== Membrane proteome of the human lung adenocarcinoma cell line A549 (rows 1–302 of 5442) ==

A549 is a human lung adenocarcinoma line with wild-type EGFR and an activating KRAS mutation. Membrane proteins were extracted from cultured cells, digested with Lys-C and measured by IsoPS-DIA, a data-independent acquisition scheme that also quantifies spiked heavy-isotope EGFR peptide standards. Protein amounts are relative intensities.

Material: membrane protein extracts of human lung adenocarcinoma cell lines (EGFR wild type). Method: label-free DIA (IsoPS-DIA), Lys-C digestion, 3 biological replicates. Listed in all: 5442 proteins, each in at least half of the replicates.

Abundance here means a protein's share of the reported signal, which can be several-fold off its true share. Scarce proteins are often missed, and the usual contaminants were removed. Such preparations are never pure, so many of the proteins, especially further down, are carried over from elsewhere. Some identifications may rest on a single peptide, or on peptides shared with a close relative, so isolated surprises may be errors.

gene_name	accession	protein_name	amount (ppm)	annotated_in
SLC25A5	P05141	ADP/ATP translocase 2	32000	mitochondrion and membrane
SLC3A2	P08195	Amino acid transporter heavy chain SLC3A2	27000	apical cell membrane and cell membrane
EPHX1	P07099	Epoxide hydrolase 1	17000	microsome membrane and endoplasmic reticulum
LRRC59	Q96AG4	Leucine-rich repeat-containing protein 59	17000	microsome membrane and endoplasmic reticulum
VDAC1	P21796	Non-selective voltage-gated ion channel VDAC1	16000	mitochondrion and cell membrane
ITGB1	P05556	Integrin beta-1	16000	cell membrane and cell projection
SLC25A6	P12236	ADP/ATP translocase 3	13000	mitochondrion and membrane
RPN1	P04843	Dolichyl-diphosphooligosaccharide--protein glycosyltransferase subunit 1	12000	endoplasmic reticulum and melanosome
COX4I1	P13073	Cytochrome c oxidase subunit 4 isoform 1, mitochondrial	8700	mitochondrion
CKAP4	Q07065	Cytoskeleton-associated protein 4	8300	endoplasmic reticulum and cell membrane
RAB7A	P51149	Ras-related protein Rab-7a	7700	cytoplasmic vesicle and phagosome membrane
SLC25A3	Q00325	Solute carrier family 25 member 3	6600	mitochondrion
GNAI1	P63096	Guanine nucleotide-binding protein G(i) subunit alpha-1	6500	nucleus and cytoplasm
APMAP	Q9HDC9	Adipocyte plasma membrane-associated protein	6400	membrane
SSR1	P43307	Translocon-associated protein subunit alpha	6400	endoplasmic reticulum
VDAC2	P45880	Non-selective voltage-gated ion channel VDAC2	6000	mitochondrion and membrane
VAPA	Q9P0L0	Vesicle-associated membrane protein-associated protein A	5600	endoplasmic reticulum and cell membrane
LAMP1	P11279	Lysosome-associated membrane glycoprotein 1	5500	lysosome and endosome membrane
HSPD1	P10809	60 kDa heat shock protein, mitochondrial	5500	mitochondrion
ASPH	Q12797	Aspartyl/asparaginyl beta-hydroxylase	5400	endoplasmic reticulum and sarcoplasmic reticulum membrane
CSE1L	P55060	Exportin-2	5400	cytoplasm and nucleus
H1-4	P10412	Histone H1.4	5400	nucleus and chromosome
UBB/UBC/RPS27A/…	P0CG47	Polyubiquitin-B	5300	cytoplasm and nucleus
RAB5C	P51148	Ras-related protein Rab-5C	5100	cell membrane and early endosome membrane
VDAC3	Q9Y277	Non-selective voltage-gated ion channel VDAC3	5000	mitochondrion and membrane
ATP1A1	P05023	Sodium/potassium-transporting ATPase subunit alpha-1	4900	cell membrane and basolateral cell membrane
CANX	P27824	Calnexin	4800	endoplasmic reticulum and mitochondrion
ANXA2	P07355	Annexin A2	4700	secreted and extracellular space
ATP5PB	P24539	ATP synthase peripheral stalk subunit b, mitochondrial	4500	mitochondrion
RAB11A	P62491	Ras-related protein Rab-11A	4400	cell membrane and endosome membrane
POR	P16435	NADPH--cytochrome P450 reductase	4100	endoplasmic reticulum
RAB10	P61026	Ras-related protein Rab-10	3900	cytoplasmic vesicle membrane and Golgi
LMAN2	Q12907	Vesicular integral-membrane protein VIP36	3900	endoplasmic reticulum and Golgi
SLC7A5	Q01650	Large neutral amino acids transporter small subunit 1	3600	apical cell membrane and cell membrane
MYOF	Q9NZM1	Myoferlin	3400	cell membrane and nucleus
HM13	Q8TCT9	Signal peptide peptidase	3400	endoplasmic reticulum and membrane
RAB2A	P61019	Ras-related protein Rab-2A	3400	endoplasmic reticulum and melanosome
DDOST	P39656	Dolichyl-diphosphooligosaccharide--protein glycosyltransferase 48 kDa subunit	3300	endoplasmic reticulum
ATP2A2	P16615	Sarcoplasmic/endoplasmic reticulum calcium ATPase 2	3300	endoplasmic reticulum and sarcoplasmic reticulum membrane
BCAP31	P51572	B-cell receptor-associated protein 31	3100	endoplasmic reticulum
CISD2	Q8N5K1	CDGSH iron-sulfur domain-containing protein 2	3100	endoplasmic reticulum and mitochondrion
IMMT	Q16891	MICOS complex subunit MIC60	3100	mitochondrion
HACD3	Q9P035	Very-long-chain (3R)-3-hydroxyacyl-CoA dehydratase 3	3100	endoplasmic reticulum
ZMPSTE24	O75844	CAAX prenyl protease 1 homolog	3000	endoplasmic reticulum and nucleus
S100A10	P60903	Protein S100-A10	3000	
RPL7	P18124	Large ribosomal subunit protein uL30	2900	cytoplasm
TMED10	P49755	Transmembrane emp24 domain-containing protein 10	2900	endoplasmic reticulum and Golgi
EMP3	P54852	Epithelial membrane protein 3	2900	membrane
H2BC12/H2BC5/H2BC4/…	O60814	Histone H2B type 1-K	2900	nucleus and chromosome
ATP5MG	O75964	ATP synthase F(0) complex subunit g, mitochondrial	2900	mitochondrion
ITGA3	P26006	Integrin alpha-3	2900	cell membrane and cell projection
HSP90B1	P14625	Endoplasmin	2800	endoplasmic reticulum and sarcoplasmic reticulum lumen
CYB5B	O43169	Cytochrome b5 type B	2700	mitochondrion
COX5B	P10606	Cytochrome c oxidase subunit 5B, mitochondrial	2700	mitochondrion
MLEC	Q14165	Malectin	2700	endoplasmic reticulum
TFRC	P02786	Transferrin receptor protein 1	2600	cell membrane and melanosome
ATP5F1A	P25705	ATP synthase F(1) complex subunit alpha, mitochondrial	2600	mitochondrion and cell membrane
ATP5PD	O75947	ATP synthase peripheral stalk subunit d, mitochondrial	2600	mitochondrion
SLC2A1	P11166	Solute carrier family 2, facilitated glucose transporter member 1	2500	cell membrane and melanosome
ATP5F1B	P06576	ATP synthase F(1) complex subunit beta, mitochondrial	2500	mitochondrion
RAP1B	P61224	Ras-related protein Rap-1b	2500	cell membrane and cytoplasm
LETM1	O95202	Mitochondrial proton/calcium exchanger protein	2500	mitochondrion
MGST1	P10620	Microsomal glutathione S-transferase 1	2400	endoplasmic reticulum and mitochondrion
TUFM	P49411	Elongation factor Tu, mitochondrial	2400	mitochondrion
TOMM40	O96008	Mitochondrial import receptor subunit TOM40 homolog	2400	mitochondrion
GAPDH	P04406	Glyceraldehyde-3-phosphate dehydrogenase	2400	cytoplasm and cytosol
H4C1	P62805	Histone H4	2400	nucleus and chromosome
ABCC1	P33527	Multidrug resistance-associated protein 1	2400	cell membrane and basolateral cell membrane
RAB6A	P20340	Ras-related protein Rab-6A	2400	Golgi and cytoplasmic vesicle
CAV1	Q03135	Caveolin-1	2300	Golgi and cell membrane
EGFR	P00533	Epidermal growth factor receptor	2300	cell membrane and endoplasmic reticulum
HSPA9	P38646	Stress-70 protein, mitochondrial	2300	mitochondrion and nucleus
PHB1	P35232	Prohibitin 1	2200	mitochondrion and nucleus
ALCAM	Q13740	CD166 antigen	2200	cell membrane and cell projection
RPN2	P04844	Dolichyl-diphosphooligosaccharide--protein glycosyltransferase subunit 2	2200	endoplasmic reticulum
ATP5F1C	P36542	ATP synthase F(1) complex subunit gamma, mitochondrial	2100	mitochondrion
SFXN1	Q9H9B4	Sideroflexin-1	2100	mitochondrion
KRT18	P05783	Keratin, type I cytoskeletal 18	2100	nucleus and cytoplasm
H3C1/H3-3A/H3C15	P68431	Histone H3.1	2000	nucleus and chromosome
RPL13A	P40429	Large ribosomal subunit protein uL13	2000	cytoplasm
ALDH1A1	P00352	Aldehyde dehydrogenase 1A1	2000	cytoplasm and cytosol
TMX1	Q9H3N1	Thioredoxin-related transmembrane protein 1	2000	endoplasmic reticulum and mitochondrion
TOMM22	Q9NS69	Mitochondrial import receptor subunit TOM22 homolog	2000	mitochondrion
ERLIN1	O75477	Erlin-1	2000	endoplasmic reticulum
CYB5R3	P00387	NADH-cytochrome b5 reductase 3	1900	endoplasmic reticulum and mitochondrion
ITGAV	P06756	Integrin alpha-V	1900	cell membrane and cell junction
TUBA1B	P68363	Tubulin alpha-1B chain	1900	cytoplasm and cytoskeleton
TOMM70	O94826	Mitochondrial import receptor subunit TOM70	1900	mitochondrion
SLC12A2	P55011	Solute carrier family 12 member 2	1900	basolateral cell membrane
HADHA	P40939	Trifunctional enzyme subunit alpha, mitochondrial	1900	mitochondrion
PON2	Q15165	Serum paraoxonase/arylesterase 2	1800	membrane
PHB2	Q99623	Prohibitin-2	1800	mitochondrion and cytoplasm
ALDH3A2	P51648	Aldehyde dehydrogenase family 3 member A2	1800	microsome membrane and endoplasmic reticulum
SLC25A11	Q02978	Mitochondrial 2-oxoglutarate/malate carrier protein	1800	mitochondrion
NNT	Q13423	NAD(P) transhydrogenase, mitochondrial	1800	mitochondrion
HSPA5	P11021	Endoplasmic reticulum chaperone BiP	1800	endoplasmic reticulum and melanosome
KRT8	P05787	Keratin, type II cytoskeletal 8	1700	cytoplasm and nucleus
ATP1B1	P05026	Sodium/potassium-transporting ATPase subunit beta-1	1700	cell membrane and apical cell membrane
CISD1	Q9NZ45	CDGSH iron-sulfur domain-containing protein 1	1700	mitochondrion
ATP5ME	P56385	ATP synthase F(0) complex subunit e, mitochondrial	1700	mitochondrion
ITGA2	P17301	Integrin alpha-2	1700	membrane
HSPA8	P11142	Heat shock cognate 71 kDa protein	1700	cytoplasm and melanosome
GNAQ	P50148	Guanine nucleotide-binding protein G(q) subunit alpha	1700	cell membrane and Golgi
CD63	P08962	CD63 antigen	1700	cell membrane and lysosome
STT3B	Q8TCJ2	Dolichyl-diphosphooligosaccharide--protein glycosyltransferase subunit STT3B	1700	endoplasmic reticulum
CPD	O75976	Carboxypeptidase D	1700	cell membrane
SPPL2A	Q8TCT8	Signal peptide peptidase-like 2A	1700	late endosome membrane and lysosome
RALB	P11234	Ras-related protein Ral-B	1600	cell membrane and midbody
SLC25A13	Q9UJS0	Electrogenic aspartate/glutamate antiporter SLC25A13, mitochondrial	1600	mitochondrion
ATP2B1	P20020	Plasma membrane calcium-transporting ATPase 1	1600	cell membrane and basolateral cell membrane
LDHA	P00338	L-lactate dehydrogenase A chain	1600	cytoplasm
IKBIP	Q70UQ0	Inhibitor of nuclear factor kappa-B kinase-interacting protein	1600	endoplasmic reticulum
EEF1A1	P68104	Elongation factor 1-alpha 1	1600	cytoplasm and nucleus
SCARB1	Q8WTV0	Scavenger receptor class B member 1	1600	cell membrane and membrane
CS	O75390	Citrate synthase, mitochondrial	1600	mitochondrion
SURF4	O15260	Surfeit locus protein 4	1600	endoplasmic reticulum and Golgi
NDUFA4	O00483	Cytochrome c oxidase subunit NDUFA4	1600	mitochondrion
TM9SF3	Q9HD45	Transmembrane 9 superfamily member 3	1600	membrane
F11R	Q9Y624	Junctional adhesion molecule A	1500	cell junction and tight junction
HSP90AB1	P08238	Heat shock protein HSP 90-beta	1500	cytoplasm and melanosome
RAB43	Q86YS6	Ras-related protein Rab-43	1500	cytoplasmic vesicle and phagosome
TMX3	Q96JJ7	Protein disulfide-isomerase TMX3	1500	endoplasmic reticulum
MYO1B	O43795	Unconventional myosin-Ib	1500	
CCDC47	Q96A33	PAT complex subunit CCDC47	1500	endoplasmic reticulum and rough endoplasmic reticulum membrane
CLPTM1	O96005	Putative lipid scramblase CLPTM1	1500	membrane
PPIB	P23284	Peptidyl-prolyl cis-trans isomerase B	1500	virion and endoplasmic reticulum
RPS18	P62269	Small ribosomal subunit protein uS13	1500	cytoplasm
NCLN	Q969V3	BOS complex subunit NCLN	1400	endoplasmic reticulum
NT5E	P21589	5'-nucleotidase	1400	cell membrane
LAMP2	P13473	Lysosome-associated membrane glycoprotein 2	1400	lysosome and endosome membrane
TMEM214	Q6NUQ4	Transmembrane protein 214	1400	endoplasmic reticulum
HSD17B11	Q8NBQ5	Estradiol 17-beta-dehydrogenase 11	1400	endoplasmic reticulum and lipid droplet
FLOT2	Q14254	Flotillin-2	1400	cell membrane and membrane
PRXL2A	Q9BRX8	Peroxiredoxin-like 2A	1400	cytoplasm and secreted
CDC42	P60953	Cell division control protein 42 homolog	1400	cell membrane and cytoplasm
NDUFB9	Q9Y6M9	NADH dehydrogenase [ubiquinone] 1 beta subcomplex subunit 9	1400	mitochondrion
ACSL3	O95573	Fatty acid CoA ligase Acsl3	1400	mitochondrion and peroxisome
RPS9	P46781	Small ribosomal subunit protein uS4	1400	cytoplasm and nucleus
GPX8	Q8TED1	Probable glutathione peroxidase 8	1400	membrane
ERGIC1	Q969X5	Endoplasmic reticulum-Golgi intermediate compartment protein 1	1400	endoplasmic reticulum and Golgi
COX6C	P09669	Cytochrome c oxidase subunit 6C	1300	mitochondrion
RPS3	P23396	Small ribosomal subunit protein uS3	1300	cytoplasm and nucleus
EMC1	Q8N766	ER membrane protein complex subunit 1	1300	endoplasmic reticulum
LRPPRC	P42704	Leucine-rich PPR motif-containing protein, mitochondrial	1300	mitochondrion and nucleus
ERLIN2	O94905	Erlin-2	1300	endoplasmic reticulum
RPL4	P36578	Large ribosomal subunit protein uL4	1300	cytoplasm
RPL36	Q9Y3U8	Large ribosomal subunit protein eL36	1300	cytoplasm and cytosol
CCDC175	P0C221	Coiled-coil domain-containing protein 175	1300	
RPL12	P30050	Large ribosomal subunit protein uL11	1300	cytoplasm
GNB1	P62873	Guanine nucleotide-binding protein G(I)/G(S)/G(T) subunit beta-1	1300	
SCD	O00767	Stearoyl-CoA desaturase	1300	endoplasmic reticulum
SUN3	Q8TAQ9	SUN domain-containing protein 3	1300	membrane and nucleus
ITGB5	P18084	Integrin beta-5	1300	cell membrane
MPDU1	O75352	Mannose-P-dolichol utilization defect 1 protein	1300	membrane
RAB5IF	Q9BUV8	GEL complex subunit OPTI	1300	endoplasmic reticulum and mitochondrion
GOLT1B	Q9Y3E0	Vesicle transport protein GOT1B	1200	Golgi
ARL8B	Q9NVJ2	ADP-ribosylation factor-like protein 8B	1200	late endosome membrane and lysosome
ACTB/ACTG1	P60709	Actin, cytoplasmic 1	1200	cytoplasm and cytoskeleton
GALNT2	Q10471	Polypeptide N-acetylgalactosaminyltransferase 2	1200	Golgi and secreted
SLC25A4	P12235	ADP/ATP translocase 1	1200	mitochondrion and membrane
RETSAT	Q6NUM9	All-trans-retinol 13,14-reductase	1200	endoplasmic reticulum
PTRH2	Q9Y3E5	Peptidyl-tRNA hydrolase 2, mitochondrial	1200	mitochondrion
P4HB	P07237	Protein disulfide-isomerase	1200	endoplasmic reticulum and melanosome
RPL13	P26373	Large ribosomal subunit protein eL13	1200	cytoplasm
NUCB1	Q02818	Nucleobindin-1	1200	Golgi and cytoplasm
CD59	P13987	CD59 glycoprotein	1200	cell membrane and secreted
SSR4	P51571	Translocon-associated protein subunit delta	1200	endoplasmic reticulum
UQCRC1	P31930	Cytochrome b-c1 complex subunit 1, mitochondrial	1200	mitochondrion
ATP6V0C	P27449	V-type proton ATPase 16 kDa proteolipid subunit c	1200	cytoplasmic vesicle and clathrin-coated vesicle membrane
TMEM167A	Q8TBQ9	Protein kish-A	1200	Golgi
SAMM50	Q9Y512	Sorting and assembly machinery component 50 homolog	1200	mitochondrion and cytoplasm
SACM1L	Q9NTJ5	Phosphatidylinositol-3-phosphatase SAC1	1200	endoplasmic reticulum and Golgi
LMAN1	P49257	Protein ERGIC-53	1200	endoplasmic reticulum and Golgi
CYC1	P08574	Cytochrome c1, heme protein, mitochondrial	1100	mitochondrion
RPL18	Q07020	Large ribosomal subunit protein eL18	1100	cytoplasm and cytosol
HSPE1	P61604	10 kDa heat shock protein, mitochondrial	1100	mitochondrion
CALU	O43852	Calumenin	1100	endoplasmic reticulum and Golgi
SLC25A24	Q6NUK1	Mitochondrial adenyl nucleotide antiporter SLC25A24	1100	mitochondrion
RAB1B	Q9H0U4	Ras-related protein Rab-1B	1100	cytoplasm and membrane
CD47	Q08722	Leukocyte surface antigen CD47	1100	cell membrane
TUBB	P07437	Tubulin beta chain	1100	cytoplasm and cytoskeleton
C1QBP	Q07021	Complement component 1 Q subcomponent-binding protein, mitochondrial	1100	mitochondrion and nucleus
HSPA2	P54652	Heat shock-related 70 kDa protein 2	1100	cytoplasm and cytoskeleton
ATP1B3	P54709	Sodium/potassium-transporting ATPase subunit beta-3	1100	apical cell membrane and basolateral cell membrane
SLC25A10	Q9UBX3	Mitochondrial dicarboxylate carrier	1100	mitochondrion
RPL11	P62913	Large ribosomal subunit protein uL5	1100	nucleus and nucleolus
FAR1	Q8WVX9	Fatty acyl-CoA reductase 1	1100	peroxisome
ADAM10	O14672	Disintegrin and metalloproteinase domain-containing protein 10	1100	cell membrane and Golgi
H2BC26	Q8N257	Histone H2B type 3-B	1100	nucleus and chromosome
ANXA1	P04083	Annexin A1	1100	nucleus and cytoplasm
RAB27B	O00194	Ras-related protein Rab-27B	1100	membrane and late endosome
GHITM	Q9H3K2	Growth hormone-inducible transmembrane protein	1100	mitochondrion
ENPEP	Q07075	Glutamyl aminopeptidase	1100	cell membrane
MCU	Q8NE86	Calcium uniporter protein, mitochondrial	1000	mitochondrion
GALNT7	Q86SF2	N-acetylgalactosaminyltransferase 7	1000	Golgi
ATP5MJ	P56378	ATP synthase F(0) complex subunit j, mitochondrial	1000	mitochondrion
NDUFA9	Q16795	NADH dehydrogenase [ubiquinone] 1 alpha subcomplex subunit 9, mitochondrial	1000	mitochondrion
HSD17B12	Q53GQ0	Very-long-chain 3-oxoacyl-CoA reductase	1000	endoplasmic reticulum
CPT1A	P50416	Carnitine O-palmitoyltransferase 1, liver isoform	1000	mitochondrion
CD81	P60033	CD81 antigen	1000	cell membrane and basolateral cell membrane
TECR	Q9NZ01	Very-long-chain enoyl-CoA reductase	1000	endoplasmic reticulum
CYB5A	P00167	Cytochrome b5	1000	endoplasmic reticulum and microsome membrane
ATAD1	Q8NBU5	Outer mitochondrial transmembrane helix translocase	1000	mitochondrion and peroxisome
LMAN2L	Q9H0V9	VIP36-like protein	1000	endoplasmic reticulum and Golgi
SLC27A2	O14975	Long-chain fatty acid transport protein 2	990	endoplasmic reticulum and peroxisome
ARL8A	Q96BM9	ADP-ribosylation factor-like protein 8A	990	late endosome membrane and lysosome
SCCPDH	Q8NBX0	Saccharopine dehydrogenase-like oxidoreductase	990	
ETFB	P38117	Electron transfer flavoprotein subunit beta	990	mitochondrion
RRAS	P10301	Ras-related protein R-Ras	980	cell membrane
CNTN1	Q12860	Contactin-1	980	cell membrane
TMED2	Q15363	Transmembrane emp24 domain-containing protein 2	980	cytoplasmic vesicle membrane and cytoplasmic vesicle
TMEM43	Q9BTV4	Transmembrane protein 43	970	endoplasmic reticulum and nucleus
RPS16	P62249	Small ribosomal subunit protein uS9	970	cytoplasm and nucleus
ABCC3	O15438	ATP-binding cassette sub-family C member 3	970	basolateral cell membrane and basal cell membrane
CFL1	P23528	Cofilin-1	970	nucleus and cytoplasm
GANAB	Q14697	Neutral alpha-glucosidase AB	970	endoplasmic reticulum and Golgi
CHIC2	Q9UKJ5	Cysteine-rich hydrophobic domain-containing protein 2	960	cell membrane and cytoplasmic vesicle
MOGS	Q13724	Mannosyl-oligosaccharide glucosidase	960	endoplasmic reticulum
PI4K2A	Q9BTU6	Phosphatidylinositol 4-kinase type 2-alpha	950	Golgi and membrane raft
CD9	P21926	CD9 antigen	950	cell membrane and membrane
SLC22A3	O75751	Solute carrier family 22 member 3	940	cell membrane and apical cell membrane
PKM	P14618	Pyruvate kinase PKM	930	cytoplasm and nucleus
BPNT2	Q9NX62	Golgi-resident adenosine 3',5'-bisphosphate 3'-phosphatase	930	Golgi
RPL9	P32969	Large ribosomal subunit protein uL6	930	cytoplasm
ETFA	P13804	Electron transfer flavoprotein subunit alpha, mitochondrial	930	mitochondrion
HTATIP2	Q9BUP3	Protein HTATIP2	930	cytoplasm
HADHB	P55084	Trifunctional enzyme subunit beta, mitochondrial	930	mitochondrion and endoplasmic reticulum
VAPB	O95292	Vesicle-associated membrane protein-associated protein B/C	920	endoplasmic reticulum
CTSD	P07339	Cathepsin D	920	lysosome and melanosome
RP2	O75695	Protein XRP2	910	cell membrane and cell projection
CALR	P27797	Calreticulin	900	endoplasmic reticulum and cytoplasm
LNPEP	Q9UIQ6	Leucyl-cystinyl aminopeptidase	900	cell membrane and secreted
GALNT1	Q10472	Polypeptide N-acetylgalactosaminyltransferase 1	890	Golgi and secreted
DLST	P36957	Dihydrolipoyllysine-residue succinyltransferase component of 2-oxoglutarate dehydrogenase complex, mitochondrial	890	mitochondrion and nucleus
RPL7A	P62424	Large ribosomal subunit protein eL8	880	cytoplasm
RAB34	Q9BZG1	Ras-related protein Rab-34	880	cytoplasm and Golgi
GLUD1	P00367	Glutamate dehydrogenase 1, mitochondrial	870	mitochondrion and endoplasmic reticulum
LPGAT1	Q92604	Acyl-CoA:lysophosphatidylglycerol acyltransferase 1	870	endoplasmic reticulum
SPCS1	Q9Y6A9	Signal peptidase complex subunit 1	860	endoplasmic reticulum
RAB18	Q9NP72	Ras-related protein Rab-18	860	endoplasmic reticulum and Golgi
RAB14	P61106	Ras-related protein Rab-14	860	recycling endosome and early endosome membrane
SEC61A2	Q9H9S3	Protein transport protein Sec61 subunit alpha isoform 2	850	endoplasmic reticulum
SLC2A4	P14672	Solute carrier family 2, facilitated glucose transporter member 4	850	cell membrane and endomembrane system
SCARB2	Q14108	Lysosome membrane protein 2	840	lysosome
PFN1	P07737	Profilin-1	840	cytoplasm and cytoskeleton
NDUFB3	O43676	NADH dehydrogenase [ubiquinone] 1 beta subcomplex subunit 3	830	mitochondrion
NDUFB6	O95139	NADH dehydrogenase [ubiquinone] 1 beta subcomplex subunit 6	830	mitochondrion
CALM1/CALM2/CALM3	P0DP23	Calmodulin-1	830	cytoplasm and cytoskeleton
PIGK	Q92643	GPI-anchor transamidase	830	endoplasmic reticulum
MDH2	P40926	Malate dehydrogenase, mitochondrial	830	mitochondrion
AKR1B10	O60218	Aldo-keto reductase family 1 member B10	820	lysosome and secreted
RPL27A	P46776	Large ribosomal subunit protein uL15	820	cytoplasm
PDIA3	P30101	Protein disulfide-isomerase A3	810	endoplasmic reticulum and melanosome
RPL27	P61353	Large ribosomal subunit protein eL27	810	cytoplasm and cytosol
SLC25A1	P53007	Tricarboxylate transport protein, mitochondrial	800	mitochondrion
AGK	Q53H12	Acylglycerol kinase, mitochondrial	800	mitochondrion
RPL23A	P62750	Large ribosomal subunit protein uL23	800	cytoplasm and nucleus
ERGIC3	Q9Y282	Endoplasmic reticulum-Golgi intermediate compartment protein 3	800	endoplasmic reticulum and Golgi
VCP	P55072	Transitional endoplasmic reticulum ATPase	800	cytoplasm and cytosol
TMBIM6	P55061	Bax inhibitor 1	790	endoplasmic reticulum
LAMTOR1	Q6IAA8	Ragulator complex protein LAMTOR1	790	lysosome and late endosome membrane
MYH9	P35579	Myosin-9	780	cytoplasm and cytoskeleton
GNA13	Q14344	Guanine nucleotide-binding protein subunit alpha-13	780	cell membrane and melanosome
ATP13A1	Q9HD20	Endoplasmic reticulum transmembrane helix translocase	780	endoplasmic reticulum
COX7C	P15954	Cytochrome c oxidase subunit 7C, mitochondrial	780	mitochondrion
SPTLC1	O15269	Serine palmitoyltransferase 1	770	endoplasmic reticulum
REEP5	Q00765	Receptor expression-enhancing protein 5	770	endoplasmic reticulum and sarcoplasmic reticulum membrane
SRPRB	Q9Y5M8	Signal recognition particle receptor subunit beta	770	endoplasmic reticulum
FEN1	P39748	Flap endonuclease 1	760	nucleus and nucleolus
AHNAK	Q09666	Neuroblast differentiation-associated protein AHNAK	760	nucleus
EPHA2	P29317	Ephrin type-A receptor 2	760	cell membrane and cell projection
ITGA6	P23229	Integrin alpha-6	760	cell membrane
RPL3	P39023	Large ribosomal subunit protein uL3	760	nucleus and nucleolus
PRKDC	P78527	DNA-dependent protein kinase catalytic subunit	760	nucleus and nucleolus
RAB8B	Q92930	Ras-related protein Rab-8B	750	cell membrane and cytoplasmic vesicle
FADS2	O95864	Acyl-CoA 6-desaturase	750	endoplasmic reticulum
B4GALT1	P15291	Beta-1,4-galactosyltransferase 1	750	Golgi and cell membrane
NCL	P19338	Nucleolin	750	nucleus and nucleolus
RAC1	P63000	Ras-related C3 botulinum toxin substrate 1	740	cell membrane and melanosome
GPD2	P43304	Glycerol-3-phosphate dehydrogenase, mitochondrial	740	mitochondrion
ACTN4	O43707	Alpha-actinin-4	740	nucleus and cytoplasm
TMTC3	Q6ZXV5	Protein O-mannosyl-transferase TMTC3	730	membrane and endoplasmic reticulum
FLNB	O75369	Filamin-B	730	cytoplasm and cell cortex
ALG5	Q9Y673	Dolichyl-phosphate beta-glucosyltransferase	730	endoplasmic reticulum
FLNA	P21333	Filamin-A	720	cytoplasm and cell cortex
DHRS3	O75911	Short-chain dehydrogenase/reductase 3	720	membrane
NPTN	Q9Y639	Neuroplastin	710	cell membrane and postsynaptic density
UQCRC2	P22695	Cytochrome b-c1 complex subunit 2, mitochondrial	700	mitochondrion
RSL1D1	O76021	Ribosomal L1 domain-containing protein 1	700	nucleus and nucleolus
RAP2A	P10114	Ras-related protein Rap-2a	700	midbody and cell projection
MT-CO2	P00403	Cytochrome c oxidase subunit 2	700	mitochondrion
H1-5	P16401	Histone H1.5	690	nucleus and chromosome
SELENOI	Q9C0D9	Ethanolaminephosphotransferase 1	690	endoplasmic reticulum
TMEM205	Q6UW68	Transmembrane protein 205	690	membrane
PREB	Q9HCU5	Guanine nucleotide-exchange factor SEC12	680	endoplasmic reticulum and nucleus
SLC35B2	Q8TB61	Adenosine 3'-phospho 5'-phosphosulfate transporter 1	670	Golgi
PSAP	P07602	Prosaposin	670	lysosome and secreted
MTDH	Q86UE4	Protein LYRIC	670	endoplasmic reticulum and nucleus
EMC7	Q9NPA0	Endoplasmic reticulum membrane protein complex subunit 7	670	endoplasmic reticulum
CLTC	Q00610	Clathrin heavy chain 1	670	cytoplasmic vesicle membrane and membrane
SOAT1	P35610	Sterol O-acyltransferase 1	660	endoplasmic reticulum
OCIAD2	Q56VL3	OCIA domain-containing protein 2	660	endosome and mitochondrion

Mitochondrial carriers (SLC25A5, SLC25A6, SLC25A3) and VDAC channels rank among the most abundant proteins, alongside ER proteins such as RPN1, LRRC59, CKAP4, SSR1 and calnexin. The extract therefore covers organelle membranes as well as the plasma membrane. Linker histone H1.4 near the top points to some nuclear carryover.